## ATP5MG (ATP synthase subunit g, mitochondrial) in Felis catus

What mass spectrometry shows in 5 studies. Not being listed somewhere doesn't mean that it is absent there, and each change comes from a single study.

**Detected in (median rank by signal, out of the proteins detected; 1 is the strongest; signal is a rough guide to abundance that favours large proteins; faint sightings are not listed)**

- oocytes: #290 of 3200 (1 study)
- heart: #200 of 530 (1 study)
- skeletal muscle: #430 of 2100 (1 study)
- brain: #470 of 1300 (1 study)
- renal medulla: #1200 of 2400 (1 study)
- renal cortex: #1400 of 2600 (1 study)